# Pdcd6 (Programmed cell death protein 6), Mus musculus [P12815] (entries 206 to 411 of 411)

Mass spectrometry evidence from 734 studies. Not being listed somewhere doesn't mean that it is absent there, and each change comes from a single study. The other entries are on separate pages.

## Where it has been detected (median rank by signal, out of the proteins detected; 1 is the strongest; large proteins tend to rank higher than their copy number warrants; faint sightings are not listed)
• medial prefrontal cortex [rank 1300 of 2400 (1 study)]
• soleus muscle [rank 1800 of 4800 (5 studies, 1400 to 2700)]
• lacrimal gland [rank 990 of 1500 (1 study)]
• tibialis anterior muscle [rank 1300 of 2400 (2 studies)]
• intestinal epithelial cells [rank 2200 of 7300 (1 study)]
• lymph node T cells [rank 2200 of 7000 (1 study)]
• bEnd.3 cells [rank 1900 of 5300 (2 studies, 1600 to 2300)]
• glomerulus [rank 1700 of 4200 (3 studies, 1600 to 1800)]
• dorsal root ganglion [rank 2300 of 7900 (3 studies, 1600 to 2900)]
• neural progenitor cells [rank 1300 of 2400 (3 studies, 660 to 3400)]
• bone marrow inflammatory monocytes [rank 2200 of 6700 (1 study)]
• cortico-hippocampal neurons [rank 1600 of 3800 (1 study)]
• osteoclasts [rank 1500 of 3400 (1 study)]
• spleen B cells [rank 2000 of 5900 (2 studies, 1600 to 2500)]
• spinal cord stem cell cultures [rank 1900 of 4900 (1 study)]
• bone marrow-derived macrophages (Mus musculus with Mycobacterium avium) [rank 1200 of 2100 (1 study)]
• cardiomyocytes [rank 2000 of 5800 (2 studies, 2000 to 2100)]
• preCFU-E bone marrow progenitors [rank 1800 of 4400 (1 study)]
• Pfa1 embryonic fibroblasts [rank 1200 of 1900 (1 study)]
• lymph node fibroblastic reticular cells [rank 1400 of 2800 (1 study)]
• B cells [rank 2200 of 6000 (3 studies, 1500 to 3900)]
• prefrontal cortex [rank 2100 of 5600 (4 studies, 1900 to 2800)]
• quadriceps muscle [rank 1900 of 4700 (2 studies, 1600 to 2200)]
• skeletal muscle [rank 1700 of 3800 (9 studies, middle half 1700 to 1900)]
• gastric epithelial cells [rank 1900 of 4400 (1 study)]
• liver endothelial cells [rank 1800 of 4100 (1 study)]
• lens fiber cells [rank 1400 of 2300 (1 study)]
• muscle stem cells [rank 2200 of 5900 (2 studies, 1700 to 2700)]
• blood progenitor cells [rank 2600 of 8300 (1 study)]
• cortical GFP-negative cells [rank 1800 of 3900 (2 studies, 1400 to 2200)]
• circle of Willis [rank 1800 of 4000 (1 study)]
• MPC3 cells [rank 1500 of 2500 (1 study)]
• cortical cultures (Mus musculus with Human alphaherpesvirus 1) [rank 1900 of 4100 (1 study)]
• LLC cells [rank 2200 of 5500 (1 study)]
• lens [rank 1600 of 3100 (2 studies, 1500 to 1800)]
• bone marrow pro/pre-B cells [rank 1900 of 4200 (1 study)]
• spinal cord macrophages [rank 2700 of 8400 (1 study)]
• mixed forebrain culture [rank 1700 of 3300 (1 study)]
• triceps brachii muscle [rank 1300 of 2000 (1 study)]
• iKras PDAC cells [rank 2200 of 5100 (1 study)]
• motor cortex [rank 1400 of 2100 (1 study)]
• preMegE bone marrow progenitors [rank 2000 of 4200 (1 study)]
• kidney tubules [rank 2400 of 6100 (2 studies, 1700 to 3100)]
• tail tendon [rank 1500 of 2300 (1 study)]
• cortical cultures [rank 2000 of 4200 (1 study)]
• colon (Mus musculus with Citrobacter rodentium) [rank 2100 of 4700 (1 study)]
• primary neurons [rank 3000 of 9200 (1 study)]
• oocytes [rank 2000 of 3900 (2 studies, 1400 to 2500)]
• heart [rank 2100 of 4300 (24 studies, middle half 1800 to 2300)]
• hepatoma cells [rank 3000 of 8600 (1 study)]
• fetal liver HSPCs [rank 2000 of 3800 (1 study)]
• colon epithelium (Mus musculus with Citrobacter rodentium) [rank 2600 of 6300 (1 study)]
• blood basophils [rank 2000 of 3700 (1 study)]
• ventral tegmental area [rank 1900 of 3200 (1 study)]
• retinal progenitor cells [rank 2300 of 4700 (1 study)]
• embryo head [rank 2800 of 7400 (1 study)]
• Th2 cells [rank 2800 of 7200 (2 studies, 2200 to 3400)]
• small intestine epithelium [rank 2200 of 4200 (2 studies, 1700 to 2700)]
• naive CD8+ T cells [rank 2300 of 4700 (2 studies, 1500 to 3100)]
• heart left ventricle [rank 2400 of 5100 (2 studies, 1900 to 2900)]
• blood myeloid cells [rank 2600 of 6000 (1 study)]
• J774A.1 cells [rank 2600 of 5900 (1 study)]
• B16-F10 cells [rank 3000 of 7400 (1 study)]
• cortical neurons (Mus musculus with West Nile virus) [rank 2400 of 4800 (1 study)]
• alveolar type 2 cells [rank 2200 of 3700 (1 study)]
• left ventricle [rank 2500 of 4900 (4 studies, 1600 to 3200)]
• peritoneal exudate cells [rank 2500 of 4700 (1 study)]
• colon epithelial cells [rank 2500 of 4700 (5 studies, 830 to 3600)]
• E0771 cells [rank 2800 of 6000 (1 study)]
• mesangial cells [rank 2100 of 3500 (1 study)]
• muscle [rank 2200 of 3500 (1 study)]
• embryo [rank 2700 of 5400 (2 studies, 2500 to 2900)]
• activated CD4+ T cells [rank 2500 of 4600 (2 studies, 2200 to 2800)]
• muscle-tendon junction [rank 2100 of 3400 (1 study)]
• right ventricle [rank 2600 of 4900 (3 studies, 1700 to 3100)]
• glomerular endothelial cells [rank 2400 of 4000 (1 study)]
• morula [rank 2400 of 4300 (2 studies, 1400 to 3400)]
• B16 cells [rank 2800 of 5600 (1 study)]
• peritoneal mast cells [rank 2600 of 4700 (1 study)]
• CGR8 cells [rank 2900 of 6000 (1 study)]
• MEF cells [rank 2800 of 5100 (1 study)]
• diaphragm [rank 3100 of 6100 (1 study)]
• MH22a cells [rank 3100 of 6300 (1 study)]
• liver sinusoidal endothelial cells [rank 3200 of 6500 (1 study)]
• left atrium [rank 3000 of 5500 (1 study)]
• right atrium [rank 3100 of 5500 (1 study)]
• spinal cord neural stem cells [rank 3100 of 5400 (1 study)]
• MII oocytes [rank 3200 of 5200 (2 studies, 3000 to 3300)]
• podocytes [rank 3400 of 5500 (2 studies, 1800 to 5000)]
• late 2-cell embryo [rank 3400 of 5200 (2 studies, 3300 to 3600)]
• mini-oocytes [rank 3700 of 6000 (1 study)]
• cancer-associated fibroblasts [rank 3600 of 5500 (1 study)]
• hippocampal graft (Homo sapiens with Mus musculus) [rank 4500 of 7600 (1 study)]
• ML-1 cells [rank 4600 of 7100 (1 study)]

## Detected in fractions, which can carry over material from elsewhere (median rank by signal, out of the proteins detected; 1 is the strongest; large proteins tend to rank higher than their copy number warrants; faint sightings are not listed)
• B16-F1R2 cells, extracellular vesicles [rank 120 of 1500 (1 study)]
• B16-F1 cells, extracellular vesicles [rank 140 of 1500 (1 study)]
• dental epithelium, nucleus [rank 190 of 2000 (1 study)]
• T cells, extracellular vesicles [rank 140 of 620 (1 study)]
• B16-F10 cells, extracellular vesicles [rank 220 of 1400 (2 studies, 160 to 280)]
• C2C12 cells, extracellular vesicles [rank 140 of 540 (1 study)]
• RAW264.7 cells, exosomes [rank 170 of 790 (1 study)]
• adipocytes, extracellular vesicles [rank 260 of 1800 (1 study)]
• kidney, nuclear extract [rank 540 of 7200 (1 study)]
• liver, nuclear extract [rank 560 of 6500 (1 study)]
• brain endothelial cells, extracellular vesicles [rank 520 of 4900 (1 study)]
• lung, nuclear extract [rank 670 of 7400 (1 study)]
• brain microvessels, microvascular fragments [rank 760 of 9100 (1 study)]
• liver, pericentric heterochromatin [rank 370 of 2100 (1 study)]
• cytotoxic T cells, extracellular vesicles [rank 320 of 1500 (1 study)]
• dermal microvascular endothelial cells, extracellular vesicles [rank 490 of 3300 (1 study)]
• mesothelial cells, cytosol [rank 570 of 4200 (1 study)]
• cortical neuron neurites, neurites [rank 590 of 4500 (1 study)]
• cultured cancer cell lines, extracellular vesicles [rank 340 of 1400 (1 study)]
• lung, extracellular vesicles [rank 490 of 2600 (1 study)]
• bone marrow, cytoplasm [rank 830 of 7300 (1 study)]
• brain, pericentric heterochromatin [rank 530 of 2800 (1 study)]
• liver, nucleus [rank 570 of 2800 (1 study)]
• cortical neurons, membranes [rank 500 of 1900 (1 study)]
• Engelbreth-Holm-Swarm sarcoma, extracellular matrix [rank 480 of 1600 (1 study)]
• bone marrow neutrophils, neutrophil extracellular traps [rank 820 of 4600 (1 study)]
• brain and spinal cord, myelin [rank 820 of 4400 (1 study)]
• cortical neuron soma, soma [rank 950 of 5800 (1 study)]
• cerebral cortex, cytosol [rank 1200 of 8200 (1 study)]
• E0771 LM2 cells, plasma membrane [rank 750 of 3300 (1 study)]
• hippocampus, cytosol [rank 1100 of 7800 (1 study)]
• tail tendon, soluble fraction [rank 660 of 2600 (1 study)]
• T-cell blasts, exosomes [rank 740 of 3100 (1 study)]
• bone marrow-derived macrophages, phagosomes [rank 610 of 2100 (1 study)]
• T-cell blasts, T-cell immunological synaptosomes [rank 770 of 3300 (1 study)]
• bone marrow neutrophils, neutrophil extracellular traps (Mus musculus with SFTS virus) [rank 890 of 4200 (1 study)]
• brain, nucleus [rank 760 of 3100 (1 study)]
• hippocampus, P2 membrane fraction [rank 740 of 2900 (1 study)]
• iKras PDAC cells, OOPS organic phase [rank 740 of 2800 (1 study)]
• brain, extracellular vesicles [rank 870 of 3700 (1 study)]
• embryonic stem cells, nucleus [rank 1100 of 5400 (2 studies, 1000 to 1100)]
• small intestinal epithelial cells, cytosol [rank 1000 of 4900 (1 study)]
• cerebral cortex, synaptoneurosomes [rank 1500 of 8600 (1 study)]
• cerebral cortex, synaptosomes [rank 1500 of 8100 (1 study)]
• hippocampus, synaptosomes [rank 1200 of 5000 (3 studies, 490 to 1300)]
• liver, membranes [rank 1000 of 3400 (1 study)]
• striatum, synaptosomes [rank 1500 of 7800 (1 study)]
• C2C12 cells, cytoplasm [rank 1500 of 6900 (1 study)]
• embryonic stem cells, chromatin [rank 1600 of 7900 (1 study)]
• liver, cytoplasm [rank 1600 of 6600 (1 study)]
• gonadal white adipocytes, culture medium [rank 1700 of 6900 (1 study)]
• bone marrow, membranes [rank 2000 of 8500 (1 study)]

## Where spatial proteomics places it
• cytosol [E14TG2a cells]
• cytoplasm [liver]

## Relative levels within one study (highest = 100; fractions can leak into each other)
• thymus 100, spleen 62, lung 50, kidney 24
• blastocyst 100, MII oocytes 49, morula 46, late 2-cell embryo 46, down to late 1-cell embryo 38
• tendon 100, muscle-tendon junction 30, skeletal muscle 21
• BV-2 cells 100, microglia 61, cultured microglia 26
• small intestine 100, brain 64, gonadal adipose tissue 42, lung 41, down to liver 16
• sciatic nerve 100, dorsal spinal cord 94, paw skin 61, dorsal root ganglion 50
• fractions of neural stem cells: cytosol 100, whole 68, nucleus 17
• fractions of 4T1 cells: small extracellular vesicles 100, 2800 g pellet 51, large extracellular vesicles 32, motile vesicles 6, down to blebbisomes 5

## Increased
• quizartinib (24 h) vs untreated — mouse Ba/F3 cells expressing FLT3-ITD with the insertion in the juxtamembrane domain — 1.5x (n=4)
• blastocyst vs full-grown oocyte — blastocysts from C57BL/6J female x PWK/PhJ male mice, cultured in vitro from 8-cell embryos vs full-grown oocytes of C57BL/6J female mice — quantified only in Blastocyst (n=2)
• CYLD-deficient vs wild-type, day 4 of reprogramming — mouse embryonic fibroblasts and early iPSC colonies during reprogramming with Yamanaka factors — 2.6x (n=3)
• day 4 neutrophils vs day 0 progenitors, control cells — neutrophils differentiated from mouse Hoxb8 cells for 4 days vs mouse Hoxb8 cell-derived progenitors, before differentiation — 2.1x (n=3)
• Pam3CSK4 (100 ng/mL, 6 h) vs untreated — immortalized bone-marrow-derived macrophages from mice — 1.6x (n=3)
• extracellular Kdo2-lipid A (1 ng/mL, 24 h) vs untreated — immortalized bone-marrow-derived macrophages from mice — 1.5x (n=3)
• transfected Kdo2-lipid A (1 ng/mL, 24 h) vs untreated — immortalized bone-marrow-derived macrophages from mice — 1.5x (n=3)
• differentiated enterocyte-like state (Wnt inhibition with IWP-2) vs crypt-like state (Wnt stimulation with CHIR99021) — mini-gut organoids grown from mouse Lgr5+ intestinal stem cells in Matrigel — 1.6x (n=3)
• differentiated (Wnt inhibition, IWP-2) vs crypt-like (Wnt stimulation, CHIR99021) — mini-gut organoids grown in Matrigel from mouse Lgr5+ intestinal stem cells — 1.6x (n=3)
• NPLC0393 vs no NPLC0393, both with CCl4 — liver of male C57BL/6 mice — 1.5x (n=3)
• NRF1 knockout vs control — liver of adult C57BL/6 mice — 1.8x (n=12)
• 4F mini-oocytes (day 21) vs in vivo fully grown oocytes — oocyte-like cells (mini-oocytes) induced in culture from mouse embryonic stem cells vs fully grown oocytes collected from ovaries of mice — 1.6x (n=3)
• 8F mini-oocytes (day 21) vs in vivo fully grown oocytes — oocyte-like cells (mini-oocytes) induced in culture from mouse embryonic stem cells vs fully grown oocytes collected from ovaries of mice — 2.8x (n=3)
• rd10 retinal degeneration vs wild type — retinas of young adult C57BL/6J mice raised in the dark until P28 then in cyclic light — 1.6x (n=6)
• smooth muscle-specific LRP1 knockout vs wild type — superior mesenteric artery of 14-week-old mice — quantified only in LRP1 knockout (n=4)

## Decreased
• obese vs lean mice, ultracentrifugation-isolated AdEVs — adipocyte-derived extracellular vesicles from epididymal white adipose tissue of male C57BL/6J mice, isolated by ultracentrifugation — 1.9x (n=4)
• anti-CD40 + IL-4 (40 h) vs naive — B cells purified from lymph nodes of adult C57BL/6 mice — 2.1x (n=3)
• anti-IgM + anti-CD40 + IL-4 (40 h) vs naive — B cells purified from lymph nodes of adult C57BL/6 mice — 1.5x (n=3)
• anti-IgM + IL-4 (40 h) vs naive — B cells purified from lymph nodes of adult C57BL/6 mice — 1.8x (n=3)
• CD3/CD28 stimulation for 48 h vs not stimulated, Foxk1 knockout — CD8+ T cells from wild-type mice — 1.7x (n=4)
• DSS colitis day 10 vs healthy — decellularized extracellular matrix of colon from mice — 1.8x (n=5)
• DSS colitis day 80 vs healthy — decellularized extracellular matrix of colon from mice — 2.1x (n=5)
• wild-type C. rodentium-attached cells (6 dpi) vs uninfected — EpCAM+ colonic epithelial cells sorted from distal colon of C57BL/6 mice — 2.1x (n=3)
• CRM12 C. rodentium-attached cells (6 dpi) vs uninfected — EpCAM+ colonic epithelial cells sorted from distal colon of C57BL/6 mice — 2.1x (n=3)
• 4 weeks high-fat diet then 4 weeks chow vs 8 weeks regular chow — epididymal visceral white adipose tissue of mice — 1.8x (n=5)
• wild-type Citrobacter rodentium infection vs uninfected — intestinal epithelial cells isolated from the colon of mice — 1.4x (n=2)
• CCl4 vs olive oil control — liver of male C57BL/6 mice — 1.3x (n=3)
• 24 h activation with anti-CD3/CD28 vs resting, young mice — naive CD4+ T cells purified from spleens of mice — 1.9x (n=3)
• activated (CD11a-positive) vs control (CD11a-negative) CD4+ T cells, in wild-type mice — flow-sorted splenic CD4+ T cells from Plasmodium chabaudi-infected mice at day 6 of infection — 1.6x (n=3)
• activated (CD11a-positive) vs control (CD11a-negative) CD4+ T cells, in P2rx7 knockout mice — flow-sorted splenic CD4+ T cells from Plasmodium chabaudi-infected mice at day 6 of infection — 1.5x (n=3)

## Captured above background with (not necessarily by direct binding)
• APEX2-CDK3 proximity labeling vs control AAV — biotin-phenol proximity-labeled streptavidin pull-downs from AAV-infected primary mouse cortical neurons — 3.5x (n=3)
• TRF2 ChIP vs IgG ChIP — ChIP pull-downs of crosslinked chromatin from mouse liver — quantified only in TRF2 ChIP (n=4)
• APEX2 labeling vs APEX2-negative control — streptavidin pull-downs from medial forebrain bundle of adult mice with APEX2 expressed in dopaminergic neurons — quantified only in MFB APEX2 (n=4)
• CHD1 antibody pull-down vs IgG control pull-down — anti-CHD1 pull-downs of crosslinked chromatin from mouse prostate adenocarcinoma epithelial cells vs anti-IgG pull-downs of crosslinked chromatin from mouse prostate adenocarcinoma epithelial cells — 4.9x (n=2)
• APEX2 labeling vs APEX2-negative control — streptavidin pull-downs from striatum of adult mice with APEX2 expressed in dopaminergic neurons — 6.4x (n=4)
• Anxa1-Cre APEX2 pull-down vs Cre-negative control, Lrrk2 G2019S vehicle — streptavidin pull-downs of APEX2-biotinylated proteins from the striatum of adult mice with Anxa1-Cre-targeted dopamine axons — 12x (n=3)

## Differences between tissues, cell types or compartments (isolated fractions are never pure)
• MoVes vs small EVs — extracellular vesicles from mouse 4T1 breast cancer cells — 16x lower (n=3)
• MoVes vs large EVs — extracellular vesicles from mouse 4T1 breast cancer cells — 6.4x lower (n=3)
• brain capillary fraction vs whole brain lysate — Mus musculus — 2.4x higher (n=4)
• GFP-positive interneurons vs GFP-negative cells, both sham — Mus musculus — 2x lower (n=6)
• dorsal spinal cord vs dorsal root ganglia — Mus musculus — 1.8x higher (n=6)
• lung vs kidney — Mus musculus — 1.8x higher (n=3)
• nucleus vs whole cell input — mouse neural stem cells — 3.9x lower (n=4)
• nucleus vs cytosol — mouse neural stem cells — 5.6x lower (n=4)
• TIS vs parental cell lysate — Mus musculus T-cell blasts — 3.6x higher (n=3)
• exosomes vs parental cell lysate — Mus musculus T-cell blasts — 6.5x higher (n=3)
• TIS vs parental cell lysate — Mus musculus T-cell blasts — 3.9x higher (n=3)
• exosomes vs parental cell lysate — Mus musculus T-cell blasts — 11x higher (n=3)
• tendon vs central muscle — soleus muscle of mice, dissected into parts — 4.3x higher (n=4)
• tendon vs muscle-tendon junction — soleus muscle of mice, dissected into parts — 3.5x higher (n=4)